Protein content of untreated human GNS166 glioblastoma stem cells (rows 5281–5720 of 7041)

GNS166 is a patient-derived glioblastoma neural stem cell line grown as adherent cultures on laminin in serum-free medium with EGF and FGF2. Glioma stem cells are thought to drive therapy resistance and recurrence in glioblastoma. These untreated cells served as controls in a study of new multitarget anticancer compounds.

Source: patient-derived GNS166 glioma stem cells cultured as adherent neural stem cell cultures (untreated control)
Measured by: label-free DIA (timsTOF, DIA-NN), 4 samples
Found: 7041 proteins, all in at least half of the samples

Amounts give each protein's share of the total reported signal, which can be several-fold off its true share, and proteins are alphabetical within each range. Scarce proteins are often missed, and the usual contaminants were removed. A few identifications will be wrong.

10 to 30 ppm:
gene name	protein id	name
ABCC5	O15440	ATP-binding cassette sub-family C member 5
ACADS	P16219	Short-chain specific acyl-CoA dehydrogenase, mitochondrial
ADRA1B	P35368	Alpha-1B adrenergic receptor
AKR1B10	O60218	Aldo-keto reductase family 1 member B10
ALDH1L2	Q3SY69	Mitochondrial 10-formyltetrahydrofolate dehydrogenase
ALG11	Q2TAA5	GDP-Man:Man(3)GlcNAc(2)-PP-Dol alpha-1,2-mannosyltransferase
ALKBH3	Q96Q83	Alpha-ketoglutarate-dependent dioxygenase alkB homolog 3
ALKBH4	Q9NXW9	Alpha-ketoglutarate-dependent dioxygenase alkB homolog 4
AMACR	Q9UHK6	Alpha-methylacyl-CoA racemase
AMOTL2	Q9Y2J4	Angiomotin-like protein 2
AMZ2	Q86W34	Archaemetzincin-2
ANKRD11	Q6UB99	Ankyrin repeat domain-containing protein 11
AP4B1	Q9Y6B7	AP-4 complex subunit beta-1
APBB1	O00213	Amyloid beta precursor protein binding family B member 1
APOBEC3F	Q8IUX4	DNA dC->dU-editing enzyme APOBEC-3F
APOBEC3G	Q9HC16	DNA dC->dU-editing enzyme APOBEC-3G
APTX	Q7Z2E3	Aprataxin
ARB2A	Q8WUF8	Cotranscriptional regulator ARB2A
ARHGAP31	Q2M1Z3	Rho GTPase-activating protein 31
ARNT	P27540	Aryl hydrocarbon receptor nuclear translocator
ASS1	P00966	Argininosuccinate synthase
ATG16L1	Q676U5	Autophagy-related protein 16-1
ATG2A	Q2TAZ0	Autophagy-related protein 2 homolog A
ATG2B	Q96BY7	Autophagy-related protein 2 homolog B
ATOX1	O00244	Copper transport protein ATOX1
B3GALT6	Q96L58	Beta-1,3-galactosyltransferase 6
BACC1	Q8IXM2	BPTF-associated chromatin complex component 1
BBS2	Q9BXC9	BBSome complex member BBS2
BLTP3A	Q6BDS2	Bridge-like lipid transfer protein family member 3A
BMAL1	O00327	Basic helix-loop-helix ARNT-like protein 1
BRAP	Q7Z569	BRCA1-associated protein
BRMS1L	Q5PSV4	Breast cancer metastasis-suppressor 1-like protein
BRPF1	P55201	Peregrin
BTBD9	Q96Q07	BTB/POZ domain-containing protein 9
BTN2A1	Q7KYR7	Butyrophilin subfamily 2 member A1
BUB1B	O60566	Mitotic checkpoint serine/threonine-protein kinase BUB1 beta
C12orf57	Q99622	Protein C10
C2orf69	Q8N8R5	Mitochondrial protein C2orf69
C3orf38	Q5JPI3	Uncharacterized protein C3orf38
C5orf24	Q7Z6I8	UPF0461 protein C5orf24
CACUL1	Q86Y37	CDK2-associated and cullin domain-containing protein 1
CALCOCO1	Q9P1Z2	Calcium-binding and coiled-coil domain-containing protein 1
CAPN5	O15484	Calpain-5
CASP8	Q14790	Caspase-8
CBARP	Q8N350	Voltage-dependent calcium channel beta subunit-associated regulatory protein
CBFB	Q13951	Core-binding factor subunit beta
CBLB	Q13191	E3 ubiquitin-protein ligase CBL-B
CBX6	O95503	Chromobox protein homolog 6
CCPG1	Q9ULG6	Cell cycle progression protein 1
CDC25C	P30307	M-phase inducer phosphatase 3
CDK17	Q00537	Cyclin-dependent kinase 17
CENPI	Q92674	Centromere protein I
CEP250	Q9BV73	Centrosome-associated protein CEP250
CEP44	Q9C0F1	Centrosomal protein of 44 kDa
CGN	Q9P2M7	Cingulin
CHKA	P35790	Choline kinase alpha
CHKB	Q9Y259	Choline/ethanolamine kinase
CHPT1	Q8WUD6	Cholinephosphotransferase 1
CHST3	Q7LGC8	Carbohydrate sulfotransferase 3
CLK1	P49759	Dual specificity protein kinase CLK1
CLK3	P49761	Dual specificity protein kinase CLK3
CNNM4	Q6P4Q7	Metal transporter CNNM4
CNOT8	Q9UFF9	CCR4-NOT transcription complex subunit 8
COG8	Q96MW5	Conserved oligomeric Golgi complex subunit 8
COQ7	Q99807	NADPH-dependent 3-demethoxyubiquinone 3-hydroxylase, mitochondrial
CORO1A	P31146	Coronin-1A
CORO2A	Q92828	Coronin-2A
CPNE8	Q86YQ8	Copine-8
CRELD2	Q6UXH1	Protein disulfide isomerase CRELD2
CROCC	Q5TZA2	Rootletin
CTDP1	Q9Y5B0	RNA polymerase II subunit A C-terminal domain phosphatase
CTDSPL	O15194	CTD small phosphatase-like protein
CTDSPL2	Q05D32	CTD small phosphatase-like protein 2
CUEDC2	Q9H467	CUE domain-containing protein 2
CWC15	Q9P013	Spliceosome-associated protein CWC15 homolog
CYBRD1	Q53TN4	Plasma membrane ascorbate-dependent reductase CYBRD1
CYHR1	Q6ZMK1	Cysteine and histidine-rich protein 1
DAB2IP	Q5VWQ8	Disabled homolog 2-interacting protein
DCAF4	Q8WV16	DDB1- and CUL4-associated factor 4
DCAF5	Q96JK2	DDB1- and CUL4-associated factor 5
DCAF8L2	P0C7V8	DDB1- and CUL4-associated factor 8-like protein 2
DCP2	Q8IU60	m7GpppN-mRNA hydrolase
DCUN1D3	Q8IWE4	DCN1-like protein 3
DEGS1	O15121	Sphingolipid delta(4)-desaturase DES1
DENND2A	Q9ULE3	DENN domain-containing protein 2A
DEPDC7	Q96QD5	DEP domain-containing protein 7
DHRS1	Q96LJ7	Dehydrogenase/reductase SDR family member 1
DIPK2A	Q8NDZ4	Divergent protein kinase domain 2A
DNA2	P51530	DNA replication ATP-dependent helicase/nuclease DNA2
DNAAF10	Q96MX6	Dynein axonemal assembly factor 10
DNAJB14	Q8TBM8	DnaJ homolog subfamily B member 14
DPH1	Q9BZG8	2-(3-amino-3-carboxypropyl)histidine synthase subunit 1
DPY30	Q9C005	Protein dpy-30 homolog
DVL3	Q92997	Segment polarity protein dishevelled homolog DVL-3
EEPD1	Q7L9B9	Endonuclease/exonuclease/phosphatase family domain-containing protein 1
EFHC1	Q5JVL4	EF-hand domain-containing protein 1
EHBP1L1	Q8N3D4	EH domain-binding protein 1-like protein 1
ELAVL3	Q14576	ELAV-like protein 3
ELL	P55199	RNA polymerase II elongation factor ELL
ELOVL4	Q9GZR5	Very long chain fatty acid elongase 4
ELP4	Q96EB1	Elongator complex protein 4
EMSY	Q7Z589	BRCA2-interacting transcriptional repressor EMSY
ENDOD1	O94919	Endonuclease domain-containing 1 protein
ENPP1	P22413	Ectonucleotide pyrophosphatase/phosphodiesterase family member 1
ENY2	Q9NPA8	Transcription and mRNA export factor ENY2
ERCC1	P07992	DNA excision repair protein ERCC-1
ERCC5	P28715	DNA excision repair protein ERCC-5
ERCC6	P0DP91	Chimeric ERCC6-PGBD3 protein
ERF	P50548	ETS domain-containing transcription factor ERF
F8A1	P23610	40-kDa huntingtin-associated protein
FADS3	Q9Y5Q0	Fatty acid desaturase 3
FAM241A	Q8N8J7	Uncharacterized protein FAM241A
FAM241B	Q96D05	Protein FAM241B
FANCA	O15360	Fanconi anemia group A protein
FANCB	Q8NB91	Fanconi anemia group B protein
FBXO28	Q9NVF7	F-box only protein 28
FBXW9	Q5XUX1	F-box/WD repeat-containing protein 9
FCGRT	P55899	IgG receptor FcRn large subunit p51
FCHSD1	Q86WN1	F-BAR and double SH3 domains protein 1
FERMT1	Q9BQL6	Fermitin family homolog 1
FHIP1B	Q8N612	FHF complex subunit HOOK-interacting protein 1B
FHL3	Q13643	Four and a half LIM domains protein 3
FKBP14	Q9NWM8	Peptidyl-prolyl cis-trans isomerase FKBP14
FOXG1	P55316	Forkhead box protein G1
FUT8	Q9BYC5	Alpha-(1,6)-fucosyltransferase
GALK2	Q01415	N-acetylgalactosamine kinase
GAS6	Q14393	Growth arrest-specific protein 6
GATB	O75879	Glutamyl-tRNA(Gln) amidotransferase subunit B, mitochondrial
GATM	P50440	Glycine amidinotransferase, mitochondrial
GCC2	Q8IWJ2	GRIP and coiled-coil domain-containing protein 2
GGNBP2	Q9H3C7	Gametogenetin-binding protein 2
GJA1	P17302	Gap junction alpha-1 protein
GKAP1	Q5VSY0	G kinase-anchoring protein 1
GLTP	Q9NZD2	Glycolipid transfer protein
GMFB	P60983	Glia maturation factor beta
GNPAT	O15228	Dihydroxyacetone phosphate acyltransferase
GNPTG	Q9UJJ9	N-acetylglucosamine-1-phosphotransferase subunit gamma
GOLGA1	Q92805	Golgin subfamily A member 1
GPAT4	Q86UL3	Glycerol-3-phosphate acyltransferase 4
GPATCH8	Q9UKJ3	G patch domain-containing protein 8
GPR180	Q86V85	Integral membrane protein GPR180
GPX7	Q96SL4	Glutathione peroxidase 7
GSTCD	Q8NEC7	Glutathione S-transferase C-terminal domain-containing protein
GTPBP3	Q969Y2	5-taurinomethyluridine-[tRNA] synthase subunit GTPB3, mitochondrial
GUF1	Q8N442	Translation factor GUF1, mitochondrial
GZF1	Q9H116	GDNF-inducible zinc finger protein 1
H1-2	P16403	Histone H1.2
HAUS3	Q68CZ6	HAUS augmin-like complex subunit 3
HAUS4	Q9H6D7	HAUS augmin-like complex subunit 4
HAUS7	Q99871	HAUS augmin-like complex subunit 7
HAUS8	Q9BT25	HAUS augmin-like complex subunit 8
HEATR5B	Q9P2D3	HEAT repeat-containing protein 5B
HERC1	Q15751	Probable E3 ubiquitin-protein ligase HERC1
HINT3	Q9NQE9	Adenosine 5'-monophosphoramidase HINT3
HMOX1	P09601	Heme oxygenase 1
HOXB6	P17509	Homeobox protein Hox-B6
HS6ST2	Q96MM7	Heparan-sulfate 6-O-sulfotransferase 2
HSCB	Q8IWL3	Iron-sulfur cluster co-chaperone protein HscB
HUS1	O60921	Checkpoint protein HUS1
ICAM1	P05362	Intercellular adhesion molecule 1
IFI44	Q8TCB0	Interferon-induced protein 44
IFT122	Q9HBG6	Intraflagellar transport protein 122 homolog
IGF1R	P08069	Insulin-like growth factor 1 receptor
IGSF3	O75054	Immunoglobulin superfamily member 3
IGSF8	Q969P0	Immunoglobulin superfamily member 8
INPP4A	Q96PE3	Inositol polyphosphate-4-phosphatase type I A
INTS12	Q96CB8	Integrator complex subunit 12
ITM2B	Q9Y287	Integral membrane protein 2B
ITPR2	Q14571	Inositol 1,4,5-trisphosphate-gated calcium channel ITPR2
JAG1	P78504	Protein jagged-1
KANK1	Q14678	KN motif and ankyrin repeat domain-containing protein 1
KANSL2	Q9H9L4	KAT8 regulatory NSL complex subunit 2
KAT8	Q9H7Z6	Histone acetyltransferase KAT8
KCT2	Q8NC54	Keratinocyte-associated transmembrane protein 2
KCTD10	Q9H3F6	BTB/POZ domain-containing adapter for CUL3-mediated RhoA degradation protein 3
KDM1B	Q8NB78	Lysine-specific histone demethylase 2
KIAA0930	Q6ICG6	Uncharacterized protein KIAA0930
KIF20B	Q96Q89	Kinesin-like protein KIF20B
KIRREL1	Q96J84	Kin of IRRE-like protein 1
KLHL5	Q96PQ7	Kelch-like protein 5
KLHL7	Q8IXQ5	Kelch-like protein 7
KNL1	Q8NG31	Outer kinetochore KNL1 complex subunit KNL1
KPTN	Q9Y664	KICSTOR complex protein kaptin
KXD1	Q9BQD3	KxDL motif-containing protein 1
LENG1	Q96BZ8	Leukocyte receptor cluster member 1
LGALS9	O00182	Galectin-9
LGALSL	Q3ZCW2	Galectin-related protein
LIMK1	P53667	LIM domain kinase 1
LRCH3	Q96II8	DISP complex protein LRCH3
LRRC20	Q8TCA0	Leucine-rich repeat-containing protein 20
LYRM4	Q9HD34	LYR motif-containing protein 4
MAGEC2	Q9UBF1	Melanoma-associated antigen C2
MAP2K6	P52564	Dual specificity mitogen-activated protein kinase kinase 6
MAP3K2	Q9Y2U5	Mitogen-activated protein kinase kinase kinase 2
MAP4K5	Q9Y4K4	Mitogen-activated protein kinase kinase kinase kinase 5
MAPK7	Q13164	Mitogen-activated protein kinase 7
MAPRE3	Q9UPY8	Microtubule-associated protein RP/EB family member 3
MAST2	Q6P0Q8	Microtubule-associated serine/threonine-protein kinase 2
MBD1	Q9UIS9	Methyl-CpG-binding domain protein 1
MBD4	O95243	Methyl-CpG-binding domain protein 4
MBLAC2	Q68D91	Acyl-coenzyme A thioesterase MBLAC2
MCFD2	Q8NI22	Multiple coagulation factor deficiency protein 2
MCRS1	Q96EZ8	Microspherule protein 1
MDK	P21741	Midkine
MECR	Q9BV79	Enoyl-[acyl-carrier-protein] reductase, mitochondrial
MED19	A0JLT2	Mediator of RNA polymerase II transcription subunit 19
MED22	Q15528	Mediator of RNA polymerase II transcription subunit 22
METTL26	Q96S19	Methyltransferase-like 26
METTL2B	Q6P1Q9	tRNA N(3)-cytidine methyltransferase METTL2B
MGAT5	Q09328	Alpha-1,6-mannosylglycoprotein 6-beta-N-acetylglucosaminyltransferase A
MIA2	Q96PC5	Melanoma inhibitory activity protein 2
MID1IP1	Q9NPA3	Mid1-interacting protein 1
MIGA2	Q7L4E1	Mitoguardin 2
MINDY3	Q9H8M7	Ubiquitin carboxyl-terminal hydrolase MINDY-3
MLYCD	O95822	Malonyl-CoA decarboxylase, mitochondrial
MPV17L2	Q567V2	Mpv17-like protein 2
MROH1	Q8NDA8	Maestro heat-like repeat-containing protein family member 1
MRPL30	Q8TCC3	Large ribosomal subunit protein uL30m
MRS2	Q9HD23	Magnesium transporter MRS2 homolog, mitochondrial
MSL2	Q9HCI7	E3 ubiquitin-protein ligase MSL2
MSRA	Q9UJ68	Mitochondrial peptide methionine sulfoxide reductase
MTFP1	Q9UDX5	Mitochondrial fission process protein 1
MTMR10	Q9NXD2	Myotubularin-related protein 10
MTMR12	Q9C0I1	Myotubularin-related protein 12
MTMR3	Q13615	Phosphatidylinositol-3,5-bisphosphate 3-phosphatase MTMR3
MYL6B	P14649	Myosin light chain 6B
MYO19	Q96H55	Unconventional myosin-XIX
NACAD	O15069	NAC-alpha domain-containing protein 1
NADK2	Q4G0N4	NAD kinase 2, mitochondrial
NCOA6	Q14686	Nuclear receptor coactivator 6
NCS1	P62166	Neuronal calcium sensor 1
NDC80	O14777	Kinetochore protein NDC80 homolog
NDUFB1	O75438	NADH dehydrogenase [ubiquinone] 1 beta subcomplex subunit 1
NDUFB11	Q9NX14	NADH dehydrogenase [ubiquinone] 1 beta subcomplex subunit 11, mitochondrial
NDUFC2	O95298	NADH dehydrogenase [ubiquinone] 1 subunit C2
NDUFV3	P56181	NADH dehydrogenase [ubiquinone] flavoprotein 3, mitochondrial
NFASC	O94856	Neurofascin
NFKBIE	O00221	NF-kappa-B inhibitor epsilon
NFRKB	Q6P4R8	Nuclear factor related to kappa-B-binding protein
NGDN	Q8NEJ9	Neuroguidin
NHS	Q6T4R5	Actin remodeling regulator NHS
NKIRAS2	Q9NYR9	NF-kappa-B inhibitor-interacting Ras-like protein 2
NLGN2	Q8NFZ4	Neuroligin-2
NOL3	O60936	Nucleolar protein 3
NPRL2	Q8WTW4	GATOR1 complex protein NPRL2
NQO2	P16083	Ribosyldihydronicotinamide dehydrogenase [quinone]
NRBP2	Q9NSY0	Nuclear receptor-binding protein 2
NSMCE1	Q8WV22	Non-structural maintenance of chromosomes element 1 homolog
NSMCE2	Q96MF7	E3 SUMO-protein ligase NSE2
NSMCE3	Q96MG7	Non-structural maintenance of chromosomes element 3 homolog
NSMCE4A	Q9NXX6	Non-structural maintenance of chromosomes element 4 homolog A
NT5C3B	Q969T7	7-methylguanosine phosphate-specific 5'-nucleotidase
NTHL1	P78549	Endonuclease III-like protein 1
NUDT1	P36639	Oxidized purine nucleoside triphosphate hydrolase
NUMBL	Q9Y6R0	Numb-like protein
NUP42	O15504	Nucleoporin NUP42
OAS2	P29728	2'-5'-oligoadenylate synthase 2
OGDHL	Q9ULD0	2-oxoglutarate dehydrogenase-like, mitochondrial
ORMDL2	Q53FV1	ORM1-like protein 2
OTULIN	Q96BN8	Ubiquitin thioesterase otulin
P3H3	Q8IVL6	Prolyl 3-hydroxylase 3
P4HTM	Q9NXG6	Transmembrane prolyl 4-hydroxylase
PARS2	Q7L3T8	Probable proline--tRNA ligase, mitochondrial
PATJ	Q8NI35	InaD-like protein
PAXIP1	Q6ZW49	PAX-interacting protein 1
PCBP4	P57723	Poly(rC)-binding protein 4
PCCA	P05165	Propionyl-CoA carboxylase alpha chain, mitochondrial
PCGF2	P35227	Polycomb group RING finger protein 2
PDCD2	Q16342	Programmed cell death protein 2
PDCD4	Q53EL6	Programmed cell death protein 4
PDCL	Q13371	Phosducin-like protein
PDZD8	Q8NEN9	PDZ domain-containing protein 8
PHLPP1	O60346	PH domain leucine-rich repeat-containing protein phosphatase 1
PIAS1	O75925	E3 SUMO-protein ligase PIAS1
PIK3AP1	Q6ZUJ8	Phosphoinositide 3-kinase adapter protein 1
PIK3CB	P42338	Phosphatidylinositol 4,5-bisphosphate 3-kinase catalytic subunit beta isoform
PIP4K2A	P48426	Phosphatidylinositol 5-phosphate 4-kinase type-2 alpha
PIP5K1C	O60331	Phosphatidylinositol 4-phosphate 5-kinase type-1 gamma
PKNOX1	P55347	Homeobox protein PKNOX1
PKP4	Q99569	Plakophilin-4
PLA2G15	Q8NCC3	Lysosomal phospholipase A and acyltransferase
PLCD3	Q8N3E9	1-phosphatidylinositol 4,5-bisphosphate phosphodiesterase delta-3
PLD1	Q13393	Phospholipase D1
PLEKHA7	Q6IQ23	Pleckstrin homology domain-containing family A member 7
PLEKHM2	Q8IWE5	Pleckstrin homology domain-containing family M member 2
PMM1	Q92871	Phosphomannomutase 1
PMS2	P54278	Mismatch repair endonuclease PMS2
PNKP	Q96T60	Bifunctional polynucleotide phosphatase/kinase
POLR2H	P52434	DNA-directed RNA polymerases I, II, and III subunit RPABC3
POLR3E	Q9NVU0	DNA-directed RNA polymerase III subunit RPC5
PPP1R12C	Q9BZL4	Protein phosphatase 1 regulatory subunit 12C
PPP1R3D	O95685	Protein phosphatase 1 regulatory subunit 3D
PPP2R2D	Q66LE6	Serine/threonine-protein phosphatase 2A 55 kDa regulatory subunit B delta isoform
PPP2R5A	Q15172	Serine/threonine-protein phosphatase 2A 56 kDa regulatory subunit alpha isoform
PPTC7	Q8NI37	Protein phosphatase PTC7 homolog
PRDM10	Q9NQV6	PR domain zinc finger protein 10
PRDM2	Q13029	PR domain zinc finger protein 2
PRKCQ	Q04759	Protein kinase C theta type
PRKD1	Q15139	Serine/threonine-protein kinase D1
PRRC2B	Q5JSZ5	Protein PRRC2B
PSMG3	Q9BT73	Proteasome assembly chaperone 3
PTP4A2	Q12974	Protein tyrosine phosphatase type IVA 2
PTPN13	Q12923	Tyrosine-protein phosphatase non-receptor type 13
PTPN14	Q15678	Tyrosine-protein phosphatase non-receptor type 14
PUS3	Q9BZE2	tRNA pseudouridine(38/39) synthase
RAB24	Q969Q5	Ras-related protein Rab-24
RAB29	O14966	Ras-related protein Rab-7L1
RAB3D	O95716	Ras-related protein Rab-3D
RABEP1	Q15276	Rab GTPase-binding effector protein 1
RAD51C	O43502	DNA repair protein RAD51 homolog 3
RALB	P11234	Ras-related protein Ral-B
RALGPS2	Q86X27	Ras-specific guanine nucleotide-releasing factor RalGPS2
RAPGEF2	Q9Y4G8	Rap guanine nucleotide exchange factor 2
RAPGEF6	Q8TEU7	Rap guanine nucleotide exchange factor 6
RBM7	Q9Y580	RNA-binding protein 7
REPS1	Q96D71	RalBP1-associated Eps domain-containing protein 1
RGL2	O15211	Ral guanine nucleotide dissociation stimulator-like 2
RGP1	Q92546	RAB6A-GEF complex partner protein 2
RHBDD2	Q6NTF9	Rhomboid domain-containing protein 2
RHBDD3	Q9Y3P4	Rhomboid domain-containing protein 3
RHOB	P62745	Rho-related GTP-binding protein RhoB
RIGI	O95786	Antiviral innate immune response receptor RIG-I
RNF181	Q9P0P0	E3 ubiquitin-protein ligase RNF181
RNF31	Q96EP0	E3 ubiquitin-protein ligase RNF31
ROR1	Q01973	Inactive tyrosine-protein kinase transmembrane receptor ROR1
RPIA	P49247	Ribose-5-phosphate isomerase
RPUSD2	Q8IZ73	Pseudouridylate synthase RPUSD2
RSBN1	Q5VWQ0	Lysine-specific demethylase 9
RTF2	Q9BY42	Replication termination factor 2
RUFY3	Q7L099	Protein RUFY3
RUSC1	Q9BVN2	AP-4 complex accessory subunit RUSC1
RWDD1	Q9H446	RWD domain-containing protein 1
SAMD1	Q6SPF0	Sterile alpha motif domain-containing protein 1
SAMD4B	Q5PRF9	Protein Smaug homolog 2
SASH1	O94885	SAM and SH3 domain-containing protein 1
SBF2	Q86WG5	Myotubularin-related protein 13
SCML2	Q9UQR0	Sex comb on midleg-like protein 2
SCO2	O43819	Protein SCO2 homolog, mitochondrial
SERAC1	Q96JX3	Protein SERAC1
SETD2	Q9BYW2	Histone-lysine N-methyltransferase SETD2
SH2B1	Q9NRF2	SH2B adapter protein 1
SHISA4	Q96DD7	Protein shisa-4
SLC12A7	Q9Y666	Solute carrier family 12 member 7
SLC22A23	A1A5C7	Solute carrier family 22 member 23
SLC25A18	Q9H1K4	Mitochondrial glutamate carrier 2
SLC25A29	Q8N8R3	Mitochondrial basic amino acids transporter
SLC26A6	Q9BXS9	Solute carrier family 26 member 6
SLC35F6	Q8N357	Solute carrier family 35 member F6
SLC39A8	Q9C0K1	Metal cation symporter ZIP8
SLC9A6	Q92581	Sodium/hydrogen exchanger 6
SMAD3	P84022	Mothers against decapentaplegic homolog 3
SNAP23	O00161	Synaptosomal-associated protein 23
SNAP47	Q5SQN1	Synaptosomal-associated protein 47
SOX3	P41225	Transcription factor SOX-3
SPPL2B	Q8TCT7	Signal peptide peptidase-like 2B
SPTLC3	Q9NUV7	Serine palmitoyltransferase 3
STIMATE	Q86TL2	Store-operated calcium entry regulator STIMATE
STK11	Q15831	Serine/threonine-protein kinase STK11
STXBP2	Q15833	Syntaxin-binding protein 2
SUFU	Q9UMX1	Suppressor of fused homolog
SURF6	O75683	Surfeit locus protein 6
SYNJ2BP	P57105	Synaptojanin-2-binding protein
TADA2B	Q86TJ2	Transcriptional adapter 2-beta
TAF3	Q5VWG9	Transcription initiation factor TFIID subunit 3
TAF5L	O75529	TAF5-like RNA polymerase II p300/CBP-associated factor-associated factor 65 kDa subunit 5L
TAMM41	Q96BW9	Phosphatidate cytidylyltransferase, mitochondrial
TAOK2	Q9UL54	Serine/threonine-protein kinase TAO2
TARBP2	Q15633	RISC-loading complex subunit TARBP2
TAX1BP3	O14907	Tax1-binding protein 3
TBC1D2	Q9BYX2	TBC1 domain family member 2A
TBC1D4	O60343	TBC1 domain family member 4
TBC1D9	Q6ZT07	TBC1 domain family member 9
TBP	P20226	TATA-box-binding protein
TCEAL1	Q15170	Transcription elongation factor A protein-like 1
TCN2	P20062	Transcobalamin-2
TECPR2	O15040	Tectonin beta-propeller repeat-containing protein 2
TERF2IP	Q9NYB0	Telomeric repeat-binding factor 2-interacting protein 1
TFE3	P19532	Transcription factor E3
TGFB1I1	O43294	Transforming growth factor beta-1-induced transcript 1 protein
THADA	Q6YHU6	tRNA (32-2'-O)-methyltransferase regulator THADA
THEM4	Q5T1C6	Acyl-coenzyme A thioesterase THEM4
THOC7	Q6I9Y2	THO complex subunit 7
THTPA	Q9BU02	Thiamine-triphosphatase
TMCC2	O75069	Transmembrane and coiled-coil domains protein 2
TMED3	Q9Y3Q3	Transmembrane emp24 domain-containing protein 3
TMEM237	Q96Q45	Transmembrane protein 237
TMLHE	Q9NVH6	Trimethyllysine dioxygenase, mitochondrial
TMUB2	Q71RG4	Transmembrane and ubiquitin-like domain-containing protein 2
TNFRSF10B	O14763	Tumor necrosis factor receptor superfamily member 10B
TNIP1	Q15025	TNFAIP3-interacting protein 1
TOM1	O60784	Target of Myb1 membrane trafficking protein
TOP3A	Q13472	DNA topoisomerase 3-alpha
TOR2A	Q5JU69	Torsin-2A
TP53BP2	Q13625	Apoptosis-stimulating of p53 protein 2
TPRG1L	Q5T0D9	Tumor protein p63-regulated gene 1-like protein
TRABD	Q9H4I3	TraB domain-containing protein
TRAF4	Q9BUZ4	TNF receptor-associated factor 4
TRAM2	Q15035	Translocating chain-associated membrane protein 2
TRIM38	O00635	E3 ubiquitin-protein ligase TRIM38
TRMT11	Q7Z4G4	tRNA (guanine(10)-N(2))-methyltransferase TRMT11
TRMT13	Q9NUP7	tRNA:m(4)X modification enzyme TRM13 homolog
TSC22D4	Q9Y3Q8	TSC22 domain family protein 4
TSPYL5	Q86VY4	Testis-specific Y-encoded-like protein 5
TTC13	Q8NBP0	Tetratricopeptide repeat protein 13
TTC17	Q96AE7	Tetratricopeptide repeat protein 17
TTC21B	Q7Z4L5	Tetratricopeptide repeat protein 21B
TTC7A	Q9ULT0	Tetratricopeptide repeat protein 7A
TUBGCP4	Q9UGJ1	Gamma-tubulin complex component 4
TXNL4A	P83876	Thioredoxin-like protein 4A
UBE2J2	Q8N2K1	Ubiquitin-conjugating enzyme E2 J2
ULBP2	Q9BZM5	UL16-binding protein 2
URM1	Q9BTM9	Ubiquitin-related modifier 1
USP25	Q9UHP3	Ubiquitin carboxyl-terminal hydrolase 25
UTP3	Q9NQZ2	Something about silencing protein 10
UXS1	Q8NBZ7	UDP-glucuronic acid decarboxylase 1
VAC14	Q08AM6	Protein VAC14 homolog
VMA12	Q8N511	Vacuolar ATPase assembly protein VMA12
VPS50	Q96JG6	Syndetin
VPS53	Q5VIR6	Vacuolar protein sorting-associated protein 53 homolog
VSNL1	P62760	Visinin-like protein 1
WBP2	Q969T9	WW domain-binding protein 2
WDFY2	Q96P53	WD repeat and FYVE domain-containing protein 2
WDSUB1	Q8N9V3	WD repeat, SAM and U-box domain-containing protein 1
WHAMM	Q8TF30	WASP homolog-associated protein with actin, membranes and microtubules
WWP2	O00308	NEDD4-like E3 ubiquitin-protein ligase WWP2
ZBTB43	O43298	Zinc finger and BTB domain-containing protein 43
ZC2HC1A	Q96GY0	Zinc finger C2HC domain-containing protein 1A
ZC3H18	Q86VM9	Zinc finger CCCH domain-containing protein 18
ZCCHC3	Q9NUD5	Zinc finger CCHC domain-containing protein 3
ZCCHC9	Q8N567	Zinc finger CCHC domain-containing protein 9
ZDHHC21	Q8IVQ6	Palmitoyltransferase ZDHHC21
ZFAND3	Q9H8U3	AN1-type zinc finger protein 3
ZFC3H1	O60293	Zinc finger C3H1 domain-containing protein
ZFX	P17010	Zinc finger X-chromosomal protein
ZFYVE19	Q96K21	Abscission/NoCut checkpoint regulator
ZNF462	Q96JM2	Zinc finger protein 462
ZNF511	Q8NB15	Zinc finger protein 511
ZNF592	Q92610	Zinc finger protein 592
ZNF800	Q2TB10	Zinc finger protein 800
ZYG11B	Q9C0D3	Protein zyg-11 homolog B